Apis mellifera H9KQJ7 (Omega-conotoxin-like protein 1)

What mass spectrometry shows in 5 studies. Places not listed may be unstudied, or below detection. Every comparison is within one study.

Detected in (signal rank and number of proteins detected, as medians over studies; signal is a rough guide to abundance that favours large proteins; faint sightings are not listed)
* venom	#30 of 75 (3 studies, 15 to 200)
* whole body	#600 of 1700 (1 study)
* sperm	#1300 of 3400 (1 study)